## MX2 – Interferon-induced GTP-binding protein Mx2, Homo sapiens [P20592]

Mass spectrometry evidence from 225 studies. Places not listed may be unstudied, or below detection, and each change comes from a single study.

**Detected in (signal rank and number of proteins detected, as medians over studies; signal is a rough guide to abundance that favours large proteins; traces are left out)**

* OCI-Ly1 cells	rank 210 of 7900 (1 study)
* pericytes	rank 220 of 6500 (1 study)
* N/TERT-1 keratinocytes	rank 340 of 6900 (1 study)
* pericytes (Homo sapiens with Severe acute respiratory syndrome coronavirus 2)	rank 360 of 6500 (1 study)
* OKF6/TERT1 cells	rank 290 of 4100 (1 study)
* NCI-H929 cells	rank 420 of 8500 (1 study)
* pericytes (Homo sapiens with Human immunodeficiency virus 1 with Severe acute respiratory syndrome coronavirus 2)	rank 390 of 6500 (1 study)
* pancreatic ductal adenocarcinoma cells	rank 250 of 1400 (1 study)
* tumor pericytes	rank 590 of 5600 (1 study)
* RPMI 8226 cells	rank 490 of 3200 (2 studies, 480 to 500)
* THP-1 cells (Homo sapiens with Mycobacterium marinum)	rank 520 of 3100 (1 study)
* pleura	rank 770 of 5500 (1 study)
* SEM cells	rank 1000 of 8100 (1 study)
* OCI-AML3 cells	rank 760 of 4300 (1 study)
* memory T cells	rank 870 of 5500 (1 study)
* hCMEC/D3 cells	rank 680 of 3200 (1 study)
* THP-1 macrophages (Homo sapiens with Vaccinia virus)	rank 1100 of 7200 (1 study)
* bronchoalveolar lavage fluid	rank 900 of 4600 (1 study)
* naive T cells	rank 1000 of 5400 (1 study)
* valve interstitial cells	rank 1300 of 7600 (1 study)
* CD4+CCR6+ T cells	rank 1000 of 5000 (1 study)
* macrophages	rank 950 of 3900 (1 study)
* lymphoblastoid cells	rank 920 of 3600 (2 studies, 830 to 1000)
* head and neck squamous cell carcinoma tumor	rank 1500 of 9200 (1 study)
* placenta barrier model	rank 1400 of 7000 (1 study)
* HFF-1 cells (Homo sapiens with Human betaherpesvirus 5)	rank 1200 of 5100 (1 study)
* H4 cells	rank 1200 of 5100 (1 study)
* peripheral blood mononuclear cells	rank 1300 of 5900 (5 studies, 970 to 2300)
* nasal epithelium ALI culture (Homo sapiens with Severe acute respiratory syndrome coronavirus 2)	rank 1200 of 4300 (1 study)
* monocyte-derived macrophages	rank 1300 of 5000 (6 studies, 510 to 2500)
* intermediate monocytes	rank 1200 of 4100 (1 study)
* fibroblasts (Homo sapiens with Human betaherpesvirus 5)	rank 1600 of 6900 (1 study)
* monocytes (Homo sapiens with Zika virus)	rank 1000 of 2800 (1 study)
* B cells	rank 1100 of 2900 (3 studies, 830 to 1300)
* BT40 cells	rank 1400 of 4600 (1 study)
* CD3+ T cells	rank 1100 of 3100 (1 study)
* bone marrow plasma cells	rank 1600 of 5900 (1 study)
* iPSC-derived macrophages	rank 1800 of 7200 (2 studies, 1300 to 2300)
* SW1990 cells	rank 1800 of 7000 (1 study)
* regulatory T cells	rank 1200 of 3100 (1 study)
* conventional CD4+ T cells	rank 1200 of 3000 (1 study)
* NB4 cells	rank 1300 of 3800 (1 study)
* pancreatic tumor	rank 2000 of 8200 (2 studies, 1400 to 2600)
* blood neutrophils	rank 1400 of 3900 (8 studies, middle half 1200 to 1700)
* nasal mucosa	rank 1400 of 4000 (1 study)
* THP-1 macrophages	rank 1600 of 4900 (5 studies, 1100 to 2900)
* HFFF2 cells (Homo sapiens with Human betaherpesvirus 5)	rank 1900 of 6800 (1 study)
* meibomian gland carcinoma cells	rank 1400 of 3800 (1 study)
* oral squamous cell carcinoma tissue	rank 950 of 1700 (1 study)
* lung	rank 2300 of 9800 (2 studies, 1600 to 3000)
* coronary artery smooth muscle cells	rank 1500 of 4000 (1 study)
* THP-1 cells (Homo sapiens with Semliki Forest virus)	rank 1700 of 4900 (1 study)
* chronic lymphocytic leukemia cells	rank 1500 of 3800 (3 studies, 1200 to 1800)
* THP-1 cells	rank 1700 of 4800 (7 studies, 560 to 4500)
* H226 cells	rank 1400 of 3100 (1 study)
* breast tumor	rank 1600 of 4100 (5 studies, 1200 to 2800)
* ovarian tumor	rank 2300 of 8100 (2 studies, 2000 to 2600)
* urinary bladder	rank 1400 of 3100 (2 studies, 450 to 2400)
* pancreatic stroma	rank 1200 of 2000 (1 study)
* sputum	rank 1400 of 2600 (1 study)
* spleen	rank 1500 of 3200 (1 study)
* tonsil	rank 1900 of 5000 (1 study)
* N/TERT keratinocytes	rank 1900 of 4700 (1 study)
* umbilical vein endothelial cells	rank 2300 of 6500 (1 study)
* CD4+ T cells	rank 2000 of 5200 (2 studies, 1000 to 3000)
* iPSC-derived endothelial cells	rank 2300 of 6700 (1 study)
* U937 cells	rank 2100 of 5400 (6 studies, 370 to 3200)
* CD8+ T cells	rank 1400 of 2400 (2 studies, 1300 to 1500)
* monocytes	rank 1600 of 2900 (4 studies, 950 to 1900)
* JeKo-1 cells	rank 2200 of 5500 (1 study)
* HFFF-TERT fibroblasts (Homo sapiens with human cytomegalovirus)	rank 2500 of 7300 (1 study)
* neutrophils	rank 1700 of 3200 (3 studies, 1600 to 1700)
* thymus	rank 1700 of 3100 (1 study)
* endometrium	rank 1900 of 4000 (1 study)
* urothelial tumoroids	rank 1900 of 3800 (1 study)
* astrocytes (Homo sapiens with Severe acute respiratory syndrome coronavirus 2)	rank 2300 of 5600 (1 study)
* U1 cells (Homo sapiens with Human immunodeficiency virus 1)	rank 2500 of 6400 (1 study)
* exocrine pancreas parenchyma	rank 1600 of 2500 (1 study)
* medulla oblongata	rank 1700 of 2900 (1 study)
* olfactory mucosa	rank 1800 of 3300 (1 study)
* mature monocyte-derived dendritic cells	rank 2000 of 3800 (1 study)
* skin	rank 2300 of 4700 (3 studies, 2200 to 2500)
* T cells	rank 1800 of 3000 (2 studies, 1300 to 2300)
* AML blasts	rank 2600 of 5800 (2 studies, 2100 to 3000)
* kidney	rank 1800 of 2900 (1 study)
* DKFZ-BT40 cells	rank 2600 of 5600 (1 study)
* melanoma	rank 2700 of 6100 (2 studies, 2600 to 2800)
* astrocytes	rank 2600 of 5600 (1 study)
* placenta	rank 1800 of 2500 (1 study)
* fibroblasts	rank 3000 of 7200 (2 studies, 2100 to 3900)
* HMy2.C1R cells	rank 3100 of 7700 (1 study)
* intracellular in epithelial cells (Pseudomonas aeruginosa with Homo sapiens)	rank 2300 of 4200 (1 study)
* astrocytes (Homo sapiens with Human immunodeficiency virus 1 with Severe acute respiratory syndrome coronavirus 2)	rank 2700 of 5600 (1 study)
* oral squamous cell carcinoma	rank 2400 of 4600 (1 study)
* Panc 10.05 cells	rank 2700 of 5500 (1 study)
* MUTZ-3 cells	rank 2400 of 4200 (1 study)
* tumor	rank 3000 of 6200 (1 study)
* HFFF-TERT fibroblasts (Homo sapiens with Human betaherpesvirus 5)	rank 3000 of 6200 (1 study)
* prostate cancer organoids	rank 3200 of 7100 (1 study)
* SCC13 cells	rank 2600 of 4400 (1 study)
* CHME3 cells	rank 2400 of 3800 (1 study)
* synovial membrane	rank 3300 of 7000 (1 study)
* HUVEC	rank 3100 of 6000 (1 study)
* microglia	rank 3400 of 7200 (1 study)
* nasal epithelium ALI culture	rank 2600 of 4300 (1 study)
* skin fibroblasts	rank 2700 of 4500 (3 studies, 1300 to 2900)
* PSN1 cells	rank 3800 of 8900 (1 study)
* PNT1A cells	rank 3000 of 5300 (1 study)
* pancreatic cancer cells	rank 3300 of 6300 (1 study)
* CD34+ hematopoietic stem/progenitor cells	rank 3500 of 7000 (1 study)
* urothelial tumor cells	rank 2500 of 3700 (1 study)
* Calu-3 cells (Homo sapiens with Severe acute respiratory syndrome coronavirus 2)	rank 3700 of 7500 (2 studies, 3600 to 3700)
* peripheral blood leukemia cells	rank 3200 of 5600 (3 studies, 2900 to 3200)
* liver	rank 2800 of 4500 (3 studies, 2400 to 3300)
* colorectal tumor	rank 3800 of 8000 (2 studies)
* liver metastasis	rank 3700 of 7000 (1 study)
* lung tumor	rank 3700 of 6600 (3 studies, 2400 to 4500)
* pancreas	rank 3700 of 6400 (1 study)
* Capan-2 cells	rank 3200 of 4900 (1 study)
* breast	rank 3800 of 6600 (2 studies, 2900 to 4600)
* MM1 cells	rank 3800 of 5900 (1 study)
* CD8+ CAR-T cells	rank 4000 of 6400 (1 study)
* peripheral blood AML blasts	rank 3800 of 5500 (1 study)
* SK-MEL-147 cells	rank 4600 of 8000 (1 study)
* Mono-Mac-6 cells	rank 4000 of 6000 (1 study)
* thoracic aorta	rank 4300 of 6800 (1 study)
* ML-2 cells	rank 4000 of 5800 (1 study)
* AML cells	rank 4200 of 6300 (2 studies, 4100 to 4400)
* MM6 cells	rank 4100 of 5900 (1 study)
* leukemic stem/progenitor cells	rank 4800 of 7800 (1 study)
* mobilized peripheral blood CD34+ cells	rank 5000 of 8300 (1 study)
* HT-29 cells	rank 5400 of 9400 (2 studies, 5100 to 5700)
* metastatic pancreatic ductal adenocarcinoma tumor	rank 4600 of 7000 (1 study)
* fibroblasts (Homo sapiens with human cytomegalovirus)	rank 4500 of 6600 (1 study)
* PANC-1 cells	rank 5000 of 7800 (1 study)
* LS1034 cells	rank 5100 of 7900 (1 study)
* medulloblastoma	rank 4900 of 7200 (1 study)
* kidney tubular epithelial cells	rank 5700 of 9200 (1 study)
* A375 cells	rank 5500 of 8100 (3 studies, 5100 to 5700)

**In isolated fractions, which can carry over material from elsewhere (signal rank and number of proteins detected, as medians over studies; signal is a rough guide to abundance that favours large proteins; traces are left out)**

* dermal fibroblasts, extracellular matrix	rank 190 of 1400 (1 study)
* T24 cells, extracellular matrix	rank 260 of 880 (1 study)
* SiHa cells, cytoplasm	rank 600 of 2200 (1 study)

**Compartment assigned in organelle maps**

* nucleus	NCI-H1975 cells, THP-1 cells

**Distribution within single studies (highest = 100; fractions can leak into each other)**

* urinary tract cancer cells 100, upper aerodigestive tract cancer cell lines 78, pancreas cancer cell lines 41, skin cancer cell lines 38, down to autonomic ganglia cancer cell lines 14
* Kupffer cells 100, liver sinusoidal endothelial cells 2
* U-937 cells 100, MM1 cells 31, ML-2 cells 25, Mono-Mac-6 cells 24, down to THP-1 cells 4
* COG-LL-356h cells 100, CCRF-SB cells 83, TANOUE cells 36, MN-60 cells 36, down to ALL-PO cells 3
* stromal vascular fraction 100, adipocytes 54, white adipose tissue 38
* SW1990 cells 100, Panc 10.05 cells 46, AsPC-1 cells 10, PANC-1 cells 1

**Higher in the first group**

* wild-type IFN-beta 10x vs mock, in human A549 lung epithelial cells carrying an ISG15-promoter Renilla reporter (AIR cells): quantified only in WT IFNb 10x (n=3)
* IFN-beta deltaS13 1x vs mock, in human A549 lung epithelial cells carrying an ISG15-promoter Renilla reporter (AIR cells): quantified only in dS13 IFNb 1x (n=3)
* IFN-beta deltaS13 10x vs mock, in human A549 lung epithelial cells carrying an ISG15-promoter Renilla reporter (AIR cells): quantified only in dS13 IFNb 10x (n=3)
* doxycycline-induced EWSR1-FLI1 knockdown vs untreated, in human A673 Ewing sarcoma cells with doxycycline-inducible EWSR1-FLI1 shRNA: 1.9x (n=3)
* nsp15 H235A EndoU mutant vs wild-type SARS-CoV-2 (72 h), in human stem cell-derived lung alveolar type II epithelial cells: 4.9x (n=3)
* nsp15 K290A EndoU mutant vs wild-type SARS-CoV-2 (72 h), in human stem cell-derived lung alveolar type II epithelial cells: 6.2x (n=3)
* TGS1 knockdown vs control shRNA, in human acute myeloid leukaemia cells: 1.8x (n=3)
* EBV infection (2 days) vs uninfected, in primary B cells isolated from human peripheral blood and cultured: 2.3x (n=3)
* EBV infection (4 days) vs uninfected, in primary B cells isolated from human peripheral blood and cultured: 2.4x (n=3)
* EBV infection (7 days) vs uninfected, in primary B cells isolated from human peripheral blood and cultured: 2.1x (n=3)
* EBV infection (14 days) vs uninfected, in primary B cells isolated from human peripheral blood and cultured: 1.6x (n=3)
* chronic granulomatous disease vs healthy, in purified blood neutrophil granulocytes from humans: 4.4x (n=5)
* RS-35d (20 µM, 24 h) vs DMSO vehicle, in human BxPC-3 pancreatic ductal adenocarcinoma cells: quantified only in RS-35d (n=3)
* SARS-CoV-2 infection (24 h) vs mock, in human Calu-3 cells: 1.6x (n=3)
* ancestral SARS-CoV-2 (3 days) vs UV-inactivated ancestral virus, in human Calu-3 lung adenocarcinoma cells: 4.6x (n=3)
* ancestral SARS-CoV-2 (3 days) vs not infected, in human Calu-3 lung adenocarcinoma cells: 4.6x (n=3)
* alpha variant SARS-CoV-2 (3 days) vs not infected, in human Calu-3 lung adenocarcinoma cells: 4.5x (n=3)
* ancestral SARS-CoV-2 (7 days) vs UV-inactivated ancestral virus, in human Calu-3 lung adenocarcinoma cells: 2.8x (n=3); this study has 2 more such comparisons
* interferon gamma vs untreated, in cultured human cardiac endothelial cells: quantified only in Cardiac IFNγ (n=3)
* 100 U interferon-beta vs vehicle at time point 6, in primary human CD4 T cells: 5x (n=4)
* 1000 U interferon-beta vs vehicle at time point 6, in primary human CD4 T cells: 5.7x (n=4)
* 100 U interferon-beta vs vehicle at time point 7, in primary human CD4 T cells: 30x (n=4)
* 1000 U interferon-beta vs vehicle at time point 7, in primary human CD4 T cells: 30x (n=4)
* toxic epidermal necrolysis vs healthy skin, in pan-cytokeratin-positive keratinocytes laser-microdissected from FFPE skin biopsies of people: quantified only in TEN (n=5)
* neoplastic parenchyma vs histologically healthy acinar parenchyma, in microdissected parenchymal regions of pancreas from pancreatic ductal adenocarcinoma patients: 4.4x (n=9)
* Sendai virus infection vs uninfected, in subcellular fractions of human fibroblast cells: 4.1x (n=3)
* Sendai virus (6 h) vs uninfected, in human fibroblast cells: 3.5x (n=2)
* Sendai virus (8 h) vs uninfected, in human fibroblast cells: 7.7x (n=2)
* LAMP2A knockdown vs control, in patient-derived human glioblastoma stem cells: 10x (n=4)
* IL-1β vs vehicle control, in human HaCaT keratinocyte cell pellets: 17x (n=5)
* USP18 knockout vs wild type, both treated with IFN, in human HAP1 cells: quantified only in KO + IFN (n=3)
* IFNα2a vs untreated, in USP18 knockout, in human HAP1 cells: quantified only in KO + IFN (n=3)
* HCMV infection (48 h) vs mock, in wild-type cells, in human HFF-1 foreskin fibroblasts: 39x (n=4)
* HCMV infection (72 h) vs mock, in wild-type cells, in human HFF-1 foreskin fibroblasts: 16x (n=4)
* HCMV infection (48 h) vs mock, in ZAP knockout cells, in human HFF-1 foreskin fibroblasts: quantified only in KO HCMV 48h (n=4)
* HCMV infection (72 h) vs mock, in ZAP knockout cells, in human HFF-1 foreskin fibroblasts: 14x (n=4)
* heat-inactivated MVA (18 h) vs mock-infected, in human HFFF-TERT telomerase-immortalised foreskin fibroblasts: 25x (n=2)
* fludarabine-resistant vs sensitive cells, both with DMSO, in human HG-3 chronic lymphocytic leukaemia cells, fludarabine-resistance model 3 (doubling exposure): 1.7x (n=4)
* 25 µM mitragynine (24 h) vs DMSO vehicle, in human HT-29 colorectal adenocarcinoma cells: 1.6x (n=5)
* 50 µM mitragynine (24 h) vs DMSO vehicle, in human HT-29 colorectal adenocarcinoma cells: 2.2x (n=5)
* Crohn's disease vs healthy control, in intestinal biopsies (ileum or colon) from newly diagnosed, treatment-naive patients and healthy controls: 2.1x (n=67)
* day 17 of differentiation vs day 0, in human induced pluripotent stem cells differentiated into keratinocytes in culture: quantified only in Day 17 (n=5)
* LPS (24 h) vs unstimulated, in human iPSC-derived macrophages (KOLF2 line) differentiated in culture: 2.1x (n=3)
* erdafitinib-resistant vs parental, in human JMSU1 bladder cancer cells: quantified only in resistant (n=3)
* chronic BRAF-inhibitor resistant vs parental, both DMSO-treated, in human K029A melanoma cells: 5.7x (n=3)
* lung tumor vs normal tumor-adjacent tissue, in lung tissue of non-small cell lung cancer patients: 2x (n=25)
* lung adenocarcinoma vs squamous cell carcinoma, in formalin-fixed paraffin-embedded non-small cell lung cancer tissue: 2.2x (n=14)
* M1 polarization (LPS + IFN-gamma) vs M2 polarization (IL-4 + IL-13), in in vitro polarized macrophages derived from blood monocytes of healthy donors: 9.8x (n=3)
* CAF-induced MDSC vs immature dendritic cells, in monocyte-derived myeloid cells from healthy human blood donors: quantified only in CAF-induced MDSC (n=3)
* SARS-CoV-2 infection (72 h) vs mock infection, in primary human nasal epithelial cells differentiated at air-liquid interface: 5.5x (n=6)
* IFN-γ (24 h) vs no IFN-γ, both with negative control siRNA, in human NCI-H1944 lung adenocarcinoma cells: 2.5x (n=3)
* IFN-γ (48 h) vs no IFN-γ, both with negative control siRNA, in human NCI-H1944 lung adenocarcinoma cells: 3.8x (n=3)
* IFN-γ (24 h) vs no IFN-γ, both with PTP4A1 siRNA, in human NCI-H1944 lung adenocarcinoma cells: 2x (n=3)
* IFN-γ (48 h) vs no IFN-γ, both with PTP4A1 siRNA, in human NCI-H1944 lung adenocarcinoma cells: 3.4x (n=3)
* HPV8 E7 expression vs empty vector, in human N/TERT keratinocytes grown on fibronectin-coated dishes for 96 h: 3.4x (n=6)
* DOT1L inhibitor vs DMSO, in human OCI-Ly8 diffuse large B cell lymphoma cells: 2x (n=4)
* DOT1L inhibitor plus EZH2 inhibitor vs DMSO, in human OCI-Ly8 diffuse large B cell lymphoma cells: 3.4x (n=4)
* 500 nM brequinar (7 days) vs DMSO, in human PaTu-8902 pancreatic cancer cells: 7x (n=3)
* 5 uM brequinar (7 days) vs DMSO, in human PaTu-8902 pancreatic cancer cells: 2.6x (n=3)
* doxycycline-induced EWSR1-FLI1 knockdown vs untreated, in human RD-ES Ewing sarcoma cells with doxycycline-inducible EWSR1-FLI1 shRNA: 2.1x (n=3)
* Semliki Forest virus infection vs mock, in human THP-1 cells: 23x (n=4)
* interferon alpha (10 ng/mL, 16 h) vs untreated, in human THP-1 monocytic cells: 3.6x (n=3)
* LPS (100 ng/ml, 8 h) vs unstimulated, in PMA-differentiated human THP-1 cells expressing dCas9-KRAB (CRISPRi): 2.8x (n=6)
* 40 nM bis-HTE-dd-cGAMP for 18 h vs untreated, in human THP-1 monocytic cells: 18x (n=4)
* LPS + IFNγ (48 h) vs PBS control, in PMA-differentiated human THP-1 macrophages: 8.6x (n=4)
* M1-like polarization (IFN-gamma + LPS) vs M0 macrophages, in PMA-differentiated human THP-1 macrophages: 1.9x (n=3)

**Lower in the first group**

* osteogenic induction for 14 days vs growth medium (day 0), mock control cells, in human ASC/TERT1 adipose-derived mesenchymal stem cells carrying an empty vector: 13x (n=3)
* osteogenic induction for 14 days vs growth medium (day 0), control shRNA cells, in human ASC/TERT1 adipose-derived mesenchymal stem cells carrying a control shRNA vector: 19x (n=3)
* 48 h after BCR stimulation vs before stimulation, in primary chronic lymphocytic leukemia B cells from peripheral blood of patients, cultured ex vivo: 1.7x (n=6)
* 96 h after BCR stimulation vs before stimulation, in primary chronic lymphocytic leukemia B cells from peripheral blood of patients, cultured ex vivo: 3.4x (n=6)
* PUM2 siRNA vs non-targeting siRNA, in human KGN granulosa tumor cells: 2.5x (n=3)
* large cell carcinoma vs adenocarcinoma, in early-stage non-small cell lung cancer tumours: 1.4x (n=22)
* large cell neuroendocrine carcinoma vs adenocarcinoma, in early-stage non-small cell lung cancer tumours: 1.5x (n=10)
* classical Hodgkin lymphoma cells vs germinal centre B cells, in laser-microdissected cells from FFPE lymph node tissue of a patient with composite lymphoma: 3.3x (n=4, technical repeats)
* classical Hodgkin lymphoma cells vs small lymphocytic lymphoma cells, in laser-microdissected cells from FFPE lymph node tissue of a patient with composite lymphoma: 2.3x (n=4, technical repeats)
* M2a vs M1 polarization, both in 2D culture, in human macrophages cultured on type I collagen: 6.5x (n=2)
* M2a (M-CSF, then IL-4 and IL-13) vs M1 (GM-CSF, then LPS and IFN-γ), in primary human monocyte-derived macrophages differentiated in vitro from blood CD14+ monocytes: 80x (n=4)
* M2c (M-CSF, then IL-10) vs M1 (GM-CSF, then LPS and IFN-γ), in primary human monocyte-derived macrophages differentiated in vitro from blood CD14+ monocytes: 19x (n=4)
* JNJ-64619178 plus indisulam (96 h) vs DMSO, in human PSN1 pancreatic cancer cells: 2.2x (n=8)
* 10 µM TBBPS vs DMSO (4 days), in in vitro differentiated human SGBS adipocytes: quantified only in DMSO 4 days (n=4)
* 10 µM TCBPS vs DMSO (4 days), in in vitro differentiated human SGBS adipocytes: quantified only in DMSO 4 days (n=4)
* 7 days after wounding vs 1 day after wounding, in full-thickness skin biopsies from leg wounds of healthy older adults: 1.6x (n=14)
* fucoidan (50 µg/ml) vs no fucoidan, both M1-like polarized, in PMA-differentiated human THP-1 macrophages: 1.6x (n=3)

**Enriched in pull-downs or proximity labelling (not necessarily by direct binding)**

* V5-MX2 pull-down vs V5-EGFP pull-down, both after IFNα, in anti-V5 pull-downs from human A549 cells expressing doxycycline-induced V5-tagged proteins: quantified only in MX2 IFN (n=3)
* RNA1.2 sense probe vs antisense probe, in lncRNA RAP-MS pull-downs from human foreskin fibroblasts lytically infected with HCMV Toledo: quantified only in RNA1.2 sense (n=2)
* anti-PP1 pull-down vs control IgG, mock-infected, 96 h, in co-immunoprecipitates from human foreskin fibroblasts (HFF): quantified only in PP1 mock 96 h (n=3)
* HA-AURORA A pull-down vs empty vector control, in anti-HA immunoprecipitates from thymidine-synchronized S-phase human MV4-11 cells: quantified only in AURKA bait (n=2)
* MX2-TurboID fusion vs TurboID released from MX2 (T2A control), no interferon, in streptavidin pull-downs of biotinylated proteins from human U87-MG cells expressing doxycycline-induced MX2 constructs with TurboID: 3.8x (n=4)
* MX2-TurboID fusion vs TurboID released from MX2 (T2A control), both infected with HSV-1, in streptavidin pull-downs of biotinylated proteins from human U87-MG cells expressing doxycycline-induced MX2 constructs with TurboID: 2.9x (n=4)

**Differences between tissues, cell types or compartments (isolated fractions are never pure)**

* immune-enriched vs tumor-enriched cellular neighborhood, in archival FFPE triple-negative breast cancer tissue, laser-microdissected cellular neighborhoods: 3.9x higher (n=4)
* nucleus vs cytosol, resting cells, in Homo sapiens CD4+ T cells: 2.5x higher (n=3)
* HUVECs vs iPSCs, in Homo sapiens: 7.3x higher (n=3)
* low-density vs normal-density neutrophils, both from G-CSF-treated donors, in Homo sapiens: 13x lower (n=6)
* whole adipose tissue vs stromal vascular fraction, in Homo sapiens: 2.6x lower (n=7)

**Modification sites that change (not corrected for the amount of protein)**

* K295 GlyGly(K) remnant of ubiquitin and ISG15 conjugation (P20592): ISG15 knockdown vs control, in lipid droplets isolated from oleic acid-treated, Mycobacterium tuberculosis-infected human THP-1 macrophages: quantified only in Control (n=3)
* K320 GlyGly(K) remnant of ubiquitin and ISG15 conjugation (P20592): ISG15 knockdown vs control, in lipid droplets isolated from oleic acid-treated, Mycobacterium tuberculosis-infected human THP-1 macrophages: 4.2x lower (n=3)
* K344 GlyGly(K) remnant of ubiquitin and ISG15 conjugation (P20592): ISG15 knockdown vs control, in lipid droplets isolated from oleic acid-treated, Mycobacterium tuberculosis-infected human THP-1 macrophages: 3.7x lower (n=3)
* K345 GlyGly(K) remnant of ubiquitin and ISG15 conjugation (P20592): ISG15 knockdown vs control, in lipid droplets isolated from oleic acid-treated, Mycobacterium tuberculosis-infected human THP-1 macrophages: 4.8x lower (n=3)